## Lipid species in liver of adult male C57BL/6JRcc mice on control diet throughout life (1 to 238 of 476)

These livers come from the control arm of a mouse maternal obesity model: the mothers ate a control diet during pregnancy and lactation, and the male offspring stayed on control diet after weaning. Livers were perfused with PBS to remove blood before the lipids were extracted. Lipids were measured by shotgun lipidomics, with each species identified by class and total carbons and double bonds.

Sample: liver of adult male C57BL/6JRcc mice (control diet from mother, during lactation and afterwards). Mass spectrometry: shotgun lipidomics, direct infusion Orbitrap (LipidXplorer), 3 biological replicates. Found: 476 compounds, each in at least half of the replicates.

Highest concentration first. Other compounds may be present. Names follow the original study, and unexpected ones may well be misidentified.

1. TG 52:2
2. PC 34:2
3. TG 52:3
4. PC 36:4
5. PC 34:1
6. PC 38:6
7. PC 38:4
8. PE 38:4
9. TG 50:2
10. PC 36:2
11. PE 38:6
12. TG 52:4
13. PC 38:5
14. TG 50:1
15. PE 36:4
16. TG 50:3
17. PS 38:4
18. PC 40:6
19. TG 54:3
20. PE 38:5
21. CE 18:1
22. PC 38:3
23. TG 54:4
24. TG 54:5
25. PE 40:6
26. PC 36:1
27. PC 40:7
28. PE 40:7
29. PS 40:6
30. PC 36:5
31. PC 38:7
32. TG 54:6
33. DG 34:1
34. PE 34:2
35. PE 36:2
36. PC 32:0
37. PC 32:1
38. CE 18:2
39. PE 36:3
40. TG 52:5
41. TG 56:7
42. PC 34:3
43. LPC 16:0
44. SM 18:1;O2/24:1
45. SM 18:1;O2/22:0
46. PS 36:4
47. DG 34:2
48. TG 54:2
49. TG 48:1
50. TG 56:6
51. SM 18:1;O2/24:0
52. MG 16:0
53. PS 38:6
54. CE 16:1
55. PA 34:1
56. TG 48:2
57. TG 56:5
58. SM 18:1;O2/16:0
59. CE 20:4
60. PE 34:1
61. TG 50:4
62. DG 36:2
63. MG 18:0
64. PE 40:5
65. TG 54:7
66. PE 38:7
67. TG 56:4
68. PG 34:1
69. LPC 18:0
70. PS 40:5
71. TG 56:8
72. PS 40:7
73. TG 56:3
74. TG 53:7
75. PS 36:1
76. CE 16:0
77. PS 38:7
78. TG 58:7
79. DG 36:3
80. TG 53:6
81. TG 58:8
82. PA 34:2
83. PG 34:2
84. LPE 18:0
85. PE 36:5
86. LPA 18:0
87. Cer 18:1;O2/24:1
88. PC 40:4
89. LPC 20:4
90. PE 40:8
91. LPC 18:1
92. LPC 18:2
93. TG 51:2
94. Cer 18:1;O2/22:0
95. TG 58:6
96. TG 53:3
97. LPE 16:0
98. PS 40:4
99. DG 32:1
100. PE 36:1
101. HexCer 18:1;O2/22:0
102. PC 34:4
103. Cer 18:1;O2/24:0
104. PS 36:2
105. PG 36:2
106. LPA 16:0
107. PC 32:2
108. TG 53:2
109. PE 40:4
110. LPE 20:4
111. LPC 22:6
112. PA 36:2
113. SM 18:1;O2/22:1
114. TG 48:0
115. PC 36:6
116. CE 18:0
117. TG 58:9
118. TG 51:3
119. PE 34:3
120. MG 18:1
121. TG 52:6
122. DG 32:0
123. TG 48:3
124. PS 38:5; detected in 2 of 3
125. HexCer 18:1;O2/24:0
126. PA 38:4
127. TG 53:4
128. DG 34:3
129. PA 36:4
130. TG 56:2
131. HexCer 18:1;O2/24:1
132. LPE 18:1
133. DG 36:4
134. PA 32:1
135. PC 42:7
136. PA 36:3
137. SM 18:1;O2/18:0
138. DG 36:1
139. LPE 22:6
140. TG 49:2
141. PA 36:1
142. CE 18:3
143. TG 58:5
144. PC O-34:0
145. TG 49:1
146. PE 32:1
147. PG 36:3
148. Cer 18:1;O2/16:0
149. LPC 20:3
150. PC 42:6
151. TG 60:8
152. PC O-38:4
153. CE 20:3
154. LPA 18:1
155. PC 38:1
156. TG 46:1
157. DG 38:4
158. PC 40:3
159. PE 38:2
160. PE 42:7
161. TG 58:10
162. LPC 24:0
163. DG 38:2
164. TG 50:5
165. HexCer 18:1;O2/16:0
166. PC 30:0
167. TG 60:7
168. TG 60:9
169. PG 36:4
170. TG 54:8
171. SM 18:1;O2/26:0
172. PA 34:3
173. PS 34:1
174. TG 51:1
175. TG 60:10
176. TG 58:3
177. TG 58:4
178. PE O-38:4
179. PE O-36:4
180. PA 38:6
181. SM with a 26:3 acyl chain
182. PG 32:1
183. PC O-40:6
184. SM 28:2
185. TG 54:1
186. DG 32:2
187. TG 56:9
188. PE 42:8
189. DG 38:3
190. PG 38:4
191. LPE 18:2
192. LPC 16:1
193. TG 60:11
194. Cer 18:1;O2/22:1
195. MG 18:2
196. TG 46:0
197. TG 46:2
198. MG 16:1
199. PE 42:6
200. TG 49:3
201. PG 36:1
202. PA 32:2
203. PA 38:5
204. TG 60:12
205. PC O-38:3
206. LPC 22:5
207. PE 40:3
208. DG 38:6
209. SM with a 18:3 acyl chain
210. PC 42:5
211. HexCer 18:1;O2/20:0
212. HexCer 18:1;O2/18:0
213. PE 38:1
214. MG 14:0
215. HexCer 18:0;O2/18:3
216. CE 20:1
217. PE O-38:5
218. PC 40:2
219. LPC 22:0
220. PC 42:4
221. Cer 18:1;O2/20:0
222. DG 38:5
223. PA 38:3
224. TG 60:6
225. PA 40:6
226. PE O-38:3
227. TG 51:4
228. PG 38:5
229. TG 58:2
230. TG 47:2
231. MG 26:4
232. PG 34:3
233. TG 39:0
234. PG 38:3
235. TG 55:5
236. PE O-38:6
237. PC 36:7
238. LPC O-20:5

The most abundant species are the membrane phosphatidylcholines PC 34:2, PC 36:4 and PC 38:6 and the storage triglycerides TG 52:2 and TG 52:3, with PE 38:4 leading the ethanolamine phospholipids. Cholesteryl oleate (CE 18:1) is the main cholesteryl ester. Some very low-ranked species with unusual chain compositions are less certain identifications.